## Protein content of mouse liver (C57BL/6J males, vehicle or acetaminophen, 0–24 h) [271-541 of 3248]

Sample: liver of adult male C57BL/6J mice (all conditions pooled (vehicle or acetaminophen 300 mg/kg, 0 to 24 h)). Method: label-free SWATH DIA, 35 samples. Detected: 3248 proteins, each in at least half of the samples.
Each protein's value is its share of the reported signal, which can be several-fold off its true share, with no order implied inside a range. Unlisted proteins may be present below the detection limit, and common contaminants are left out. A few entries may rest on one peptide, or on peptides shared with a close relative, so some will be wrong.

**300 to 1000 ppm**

| Gene | Name |
| --- | --- |
| Aass | Alpha-aminoadipic semialdehyde synthase, mitochondrial |
| Abcf1 | ATP-binding cassette sub-family F member 1 |
| Abhd14b | Putative protein-lysine deacylase ABHD14B |
| Acaa1b | 3-ketoacyl-CoA thiolase B, peroxisomal |
| Acad11 | Acyl-CoA dehydrogenase family member 11 |
| Acadvl | Very long-chain specific acyl-CoA dehydrogenase, mitochondrial |
| Acly | ATP-citrate synthase |
| Aco2 | Aconitate hydratase, mitochondrial |
| Acot2 | Acyl-coenzyme A thioesterase 2, mitochondrial |
| Acsf2 | Medium-chain acyl-CoA ligase ACSF2, mitochondrial |
| Acsl5 | Long-chain-fatty-acid--CoA ligase 5 |
| Acsm1 | Acyl-coenzyme A synthetase ACSM1, mitochondrial |
| Actn1 | Alpha-actinin-1 |
| Actn4 | Alpha-actinin-4 |
| Adap2 | Arf-GAP with dual PH domain-containing protein 2 |
| Adss1 | Adenylosuccinate synthetase isozyme 1 |
| Afdn | Afadin |
| Afg2a | ATPase family gene 2 protein homolog A |
| Afm | Afamin |
| Agmat | Guanidino acid hydrolase, mitochondrial |
| Agxt | Alanine--glyoxylate aminotransferase |
| Agxt2 | Alanine--glyoxylate aminotransferase 2, mitochondrial |
| Ahctf1 | Protein ELYS |
| Ak3 | GTP:AMP phosphotransferase AK3, mitochondrial |
| Akr1c19 | Aldo-keto reductase family 1, member C19 |
| Akr1d1 | Aldo-keto reductase family 1 member D1 |
| Akr7a2 | Aflatoxin B1 aldehyde reductase member 2 |
| Alas1 | 5-aminolevulinate synthase, non-specific, mitochondrial |
| Aldh3a2 | Aldehyde dehydrogenase family 3 member A2 |
| Aldoa | Fructose-bisphosphate aldolase A |
| Alkbh3 | Alpha-ketoglutarate-dependent dioxygenase alkB homolog 3 |
| Amacr | Alpha-methylacyl-CoA racemase |
| Ank1 | Ankyrin-1 |
| Ankhd1 | Ankyrin repeat and KH domain-containing 1 |
| Ankrd28 | Serine/threonine-protein phosphatase 6 regulatory ankyrin repeat subunit A |
| Anxa3 | Annexin A3 |
| Anxa5 | Annexin A5 |
| Anxa6 | Annexin A6 |
| Apoa2 | Apolipoprotein A-II |
| Apoa4 | Apolipoprotein A-IV |
| Arhgap5 | Rho GTPase-activating protein 5 |
| Aspdh | Aspartate dehydrogenase domain-containing protein |
| Atp1a1 | Sodium/potassium-transporting ATPase subunit alpha-1 |
| Atp5f1c | ATP synthase F(1) complex subunit gamma, mitochondrial |
| Atp5f1e | ATP synthase F(1) complex subunit epsilon, mitochondrial |
| Atp5mf | ATP synthase F(0) complex subunit f, mitochondrial |
| Atp6v1c1 | V-type proton ATPase subunit C 1 |
| B3gat3 | Galactosylgalactosylxylosylprotein 3-beta-glucuronosyltransferase 3 |
| Bad | Bcl2-associated agonist of cell death |
| Cald1 | Caldesmon 1 |
| Cbr1 | Carbonyl reductase [NADPH] 1 |
| Cct4 | T-complex protein 1 subunit delta |
| Ces1f | Carboxylesterase 1F |
| Ces2a | Pyrethroid hydrolase Ces2a |
| Cfi | Complement factor I |
| Cherp | Calcium homeostasis endoplasmic reticulum protein |
| Clta | Clathrin light chain A |
| Cnot1 | CCR4-NOT transcription complex subunit 1 |
| Col6a1 | Collagen alpha-1(VI) chain |
| Col6a3 | Collagen, type VI, alpha 3 |
| Comt | Catechol O-methyltransferase |
| Copg2 | Coatomer subunit gamma-2 |
| Coro7 | Coronin-7 |
| Cox6c | Cytochrome c oxidase subunit 6C |
| Cr1l | Complement component receptor 1-like protein |
| Csad | Cysteine sulfinic acid decarboxylase |
| Csde1 | Cold shock domain-containing protein E1 |
| Cyb5r3 | NADH-cytochrome b5 reductase 3 |
| Cyp1a2 | Cytochrome P450 1A2 |
| Cyp27a1 | Sterol 26-hydroxylase, mitochondrial |
| Cyp2a12 | Cytochrome P450 2A12 |
| Cyp2d9 | Cytochrome P450 2D9 |
| Cyp3a11 | Cytochrome P450 3A11 |
| Dapk2 | Death-associated protein kinase 2 |
| Dbt | Lipoamide acyltransferase component of branched-chain alpha-keto acid dehydrogenase complex, mitochondrial |
| Dctn4 | Dynactin subunit 4 |
| Ddx21 | Nucleolar RNA helicase 2 |
| Dera | Deoxyribose-phosphate aldolase |
| Dhdh | Trans-1,2-dihydrobenzene-1,2-diol dehydrogenase |
| Dock8 | Dedicator of cytokinesis protein 8 |
| Dpp4 | Dipeptidyl peptidase 4 |
| Dpyd | Dihydropyrimidine dehydrogenase [NADP(+)] |
| Dusp22 | Dual specificity protein phosphatase 22 |
| Dync1h1 | Cytoplasmic dynein 1 heavy chain 1 |
| Ece1 | Endothelin-converting enzyme 1 |
| Eci1 | Enoyl-CoA delta isomerase 1, mitochondrial |
| Eci2 | Enoyl-CoA delta isomerase 2 |
| Eef1b | Elongation factor 1-beta |
| Eif4a1 | Eukaryotic initiation factor 4A-I |
| Ephx1 | Epoxide hydrolase 1 |
| Eppk1 | Epiplakin |
| Esd | S-formylglutathione hydrolase |
| Evx2 | Homeobox even-skipped homolog protein 2 |
| Exd2 | Exonuclease 3'-5' domain-containing protein 2 |
| Fdps | Farnesyl pyrophosphate synthase |
| Fermt2 | Fermitin family homolog 2 |
| Fgb | Fibrinogen beta chain |
| Fgg | Fibrinogen gamma chain |
| Fkbp5 | Peptidyl-prolyl cis-trans isomerase FKBP5 |
| Flnb | Filamin-B |
| Fmo1 | Flavin-containing monooxygenase 1 |
| Fxr1 | RNA-binding protein FXR1 |
| G3bp2 | Ras GTPase-activating protein-binding protein 2 |
| Galm | Galactose mutarotase |
| Gatd3 | Glutamine amidotransferase-like class 1 domain-containing protein 3, mitochondrial |
| Gcdh | Glutaryl-CoA dehydrogenase, mitochondrial |
| Gk | Glycerol kinase |
| Gls2 | Glutaminase liver isoform, mitochondrial |
| Gpcpd1 | Glycerophosphocholine phosphodiesterase GPCPD1 |
| Gpd1 | Glycerol-3-phosphate dehydrogenase [NAD(+)], cytoplasmic |
| Gpt | Alanine aminotransferase 1 |
| Grhpr | Glyoxylate reductase/hydroxypyruvate reductase |
| Gstk1 | Glutathione S-transferase kappa 1 |
| Gsto1 | Glutathione S-transferase omega-1 |
| Gstt1 | Glutathione S-transferase theta-1 |
| Gulo | L-gulonolactone oxidase |
| Hagh | Hydroxyacylglutathione hydrolase, mitochondrial |
| Hdlbp | Vigilin |
| Hebp1 | Heme-binding protein 1 |
| Hibadh | 3-hydroxyisobutyrate dehydrogenase, mitochondrial |
| Hnrnpu | Heterogeneous nuclear ribonucleoprotein U |
| Hpn | Serine protease hepsin |
| Hsd17b10 | 3-hydroxyacyl-CoA dehydrogenase type-2 |
| Hsd17b13 | 17-beta-hydroxysteroid dehydrogenase 13 |
| Hsd17b4 | Peroxisomal multifunctional enzyme type 2 |
| Hsp90aa1 | Heat shock protein HSP 90-alpha |
| Hyou1 | Hypoxia up-regulated protein 1 |
| Ifit1 | Antiviral innate immune response effector IFIT1 |
| Ighv5-9-1 | Immunoglobulin heavy variable 5-9-1 |
| Immt | MICOS complex subunit Mic60 |
| Iqgap2 | Ras GTPase-activating-like protein IQGAP2 |
| Isoc2a | Isochorismatase domain-containing protein 2A |
| Ivd | Isovaleryl-CoA dehydrogenase, mitochondrial |
| Khk | Ketohexokinase |
| Kiaa2013 | Uncharacterized protein KIAA2013 |
| Lactb2 | Endoribonuclease LACTB2 |
| Lcp1 | Plastin-2 |
| Letm1 | Mitochondrial proton/calcium exchanger protein |
| Lgals9 | Galectin-9 |
| Lrrc8d | Volume-regulated anion channel subunit LRRC8D |
| Macroh2a1 | Core histone macro-H2A.1 |
| Map7 | Ensconsin |
| Mars1 | Methionine--tRNA ligase, cytoplasmic |
| Mccc1 | Methylcrotonoyl-CoA carboxylase subunit alpha, mitochondrial |
| Me2 | NAD-dependent malic enzyme, mitochondrial |
| Mettl7a1 | Methyltransferase-like 7A1 |
| Mlycd | Malonyl-CoA decarboxylase, mitochondrial |
| Mtch2 | Mitochondrial carrier homolog 2 |
| Mtco2 | Cytochrome c oxidase subunit 2 |
| Mtfp1 | Mitochondrial fission process protein 1 |
| Mthfd1 | C-1-tetrahydrofolate synthase, cytoplasmic |
| Myh4 | Myosin-4 |
| Myh7 | Myosin-7 |
| Myh9 | Myosin-9 |
| Ndufa8 | NADH dehydrogenase [ubiquinone] 1 alpha subcomplex subunit 8 |
| Ndufb4 | NADH dehydrogenase [ubiquinone] 1 beta subcomplex subunit 4 |
| Ndufb5 | NADH dehydrogenase [ubiquinone] 1 beta subcomplex subunit 5, mitochondrial |
| Ndufs1 | NADH-ubiquinone oxidoreductase 75 kDa subunit, mitochondrial |
| Ndufs4 | NADH dehydrogenase [ubiquinone] iron-sulfur protein 4, mitochondrial |
| Ndufv1 | NADH dehydrogenase [ubiquinone] flavoprotein 1, mitochondrial |
| Nit2 | Omega-amidase NIT2 |
| Nln | Neurolysin, mitochondrial |
| Nme2 | Nucleoside diphosphate kinase B |
| Nqo2 | Ribosyldihydronicotinamide dehydrogenase [quinone] |
| Nup107 | Nuclear pore complex protein Nup107 |
| Nup214 | Nuclear pore complex protein Nup214 |
| Park7 | Parkinson disease protein 7 homolog |
| Pcca | Propionyl-CoA carboxylase alpha chain, mitochondrial |
| Pccb | Propionyl-CoA carboxylase beta chain, mitochondrial |
| Pdxk | Pyridoxal kinase |
| Pex1 | Peroxisomal ATPase PEX1 |
| Pgls | 6-phosphogluconolactonase |
| Pgrmc1 | Membrane-associated progesterone receptor component 1 |
| Phb1 | Prohibitin 1 |
| Pik3c2b | Phosphatidylinositol-4-phosphate 3-kinase |
| Plaa | Phospholipase A-2-activating protein |
| Plec | Plectin |
| Plekha7 | Pleckstrin homology domain-containing family A member 7 |
| Plin2 | Perilipin-2 |
| Pls1 | Plastin-1 |
| Por | NADPH--cytochrome P450 reductase |
| Ppa1 | Inorganic pyrophosphatase |
| Ppp2r1b | Serine/threonine-protein phosphatase 2A 65 kDa regulatory subunit A beta isoform |
| Prdx3 | Thioredoxin-dependent peroxide reductase, mitochondrial |
| Prpf19 | Pre-mRNA-processing factor 19 |
| Psma5 | Proteasome subunit alpha type-5 |
| Psma7 | Proteasome subunit alpha type-7 |
| Psmb2 | Proteasome subunit beta type-2 |
| Psmd12 | 26S proteasome non-ATPase regulatory subunit 12 |
| Ptbp3 | Polypyrimidine tract-binding protein 3 |
| Pygl | Glycogen phosphorylase, liver form |
| Rab18 | Ras-related protein Rab-18 |
| Rabggtb | Geranylgeranyl transferase type-2 subunit beta |
| Rbbp9 | Serine hydrolase RBBP9 |
| Reep6 | Receptor expression-enhancing protein 6 |
| Rnf213 | E3 ubiquitin-protein ligase RNF213 |
| Rpl10 | Large ribosomal subunit protein uL16 |
| Rpl11 | Large ribosomal subunit protein uL5 |
| Rpl12 | Large ribosomal subunit protein uL11 |
| Rpl17 | Large ribosomal subunit protein uL22 |
| Rpl30 | Large ribosomal subunit protein eL30 |
| Rpl31 | Large ribosomal subunit protein eL31 |
| Rpl32 | Large ribosomal subunit protein eL32 |
| Rpl35a | Large ribosomal subunit protein eL33 |
| Rpn1 | Dolichyl-diphosphooligosaccharide--protein glycosyltransferase subunit 1 |
| Rps12 | Small ribosomal subunit protein eS12 |
| Rps13 | Small ribosomal subunit protein uS15 |
| Rps16 | Small ribosomal subunit protein uS9 |
| Rps3a | Small ribosomal subunit protein eS1 |
| Rps6 | Small ribosomal subunit protein eS6 |
| S100a13 | Protein S100-A13 |
| Sacm1l | Phosphatidylinositol-3-phosphatase SAC1 |
| Scamp3 | Secretory carrier-associated membrane protein 3 |
| Sco1 | Protein SCO1 homolog, mitochondrial |
| Sds | L-serine dehydratase/L-threonine deaminase |
| Sec63 | Translocation protein SEC63 homolog |
| Selenbp2 | Selenium-binding protein 2 |
| Sephs2 | Selenide, water dikinase 2 |
| Sf3b2 | Splicing factor 3B subunit 2 |
| Sgta | Small glutamine-rich tetratricopeptide repeat-containing protein alpha |
| Sh3gl1 | Endophilin-A2 |
| Shmt1 | Serine hydroxymethyltransferase, cytosolic |
| Slc10a1 | Hepatic sodium/bile acid cotransporter |
| Slc25a15 | Mitochondrial ornithine transporter 1 |
| Slc25a20 | Mitochondrial carnitine/acylcarnitine carrier protein |
| Slc25a3 | Solute carrier family 25 member 3 |
| Slc7a2 | Cationic amino acid transporter 2 |
| Slk | STE20-like serine/threonine-protein kinase |
| Sltm | SAFB-like transcription modulator |
| Smarcd2 | SWI/SNF-related matrix-associated actin-dependent regulator of chromatin subfamily D member 2 |
| Snd1 | Staphylococcal nuclease domain-containing protein 1 |
| Snrnp200 | U5 small nuclear ribonucleoprotein 200 kDa helicase |
| Sod2 | Superoxide dismutase [Mn], mitochondrial |
| Sorbs3 | Vinexin |
| Spag9 | C-Jun-amino-terminal kinase-interacting protein 4 |
| Spr | Sepiapterin reductase |
| Sptan1 | Spectrin alpha chain, non-erythrocytic 1 |
| Sptb | Spectrin beta chain, erythrocytic |
| Sptbn2 | Spectrin beta chain |
| Srm | Spermidine synthase |
| Srr | Serine racemase |
| Suox | Sulfite oxidase, mitochondrial |
| Tfg | TFG protein |
| Tgm2 | Protein-glutamine gamma-glutamyltransferase 2 |
| Timm13 | Mitochondrial import inner membrane translocase subunit Tim13 |
| Tkt | Transketolase |
| Tln1 | Talin-1 |
| Tmt1b | Thiol S-methyltransferase TMT1B |
| Tpr | Nucleoprotein TPR |
| Trappc3 | Trafficking protein particle complex subunit 3 |
| Tuba4a | Tubulin alpha-4A chain |
| Tut1 | Speckle targeted PIP5K1A-regulated poly(A) polymerase |
| Ube3a | Ubiquitin-protein ligase E3A |
| Ugp2 | UTP--glucose-1-phosphate uridylyltransferase |
| Ugt1a9 | UDP-glucuronosyltransferase 1A9 |
| Ugt2b1 | UDP-glucuronosyltransferase |
| Ugt2b36 | UDP-glucuronosyltransferase |
| Ugt3a2 | UDP-glucuronosyltransferase 3A2 |
| Upf3b | UPF3 regulator of nonsense transcripts homolog B (yeast) |
| Uqcrb | Cytochrome b-c1 complex subunit 7 |
| Uqcrc1 | Cytochrome b-c1 complex subunit 1, mitochondrial |
| Utp18 | U3 small nucleolar RNA-associated protein 18 homolog |
| Utrn | Utrophin |
| Vars1 | Valine--tRNA ligase |
| Vdac1 | Non-selective voltage-gated ion channel VDAC1 |
| Vdac3 | Non-selective voltage-gated ion channel VDAC3 |
| Vwa8 | von Willebrand factor A domain-containing protein 8 |
| Xdh | Xanthine dehydrogenase/oxidase |
| Yars1 | Tyrosine--tRNA ligase, cytoplasmic |
| Ywhae | 14-3-3 protein epsilon |
| Zc3h14 | Zinc finger CCCH domain-containing protein 14 |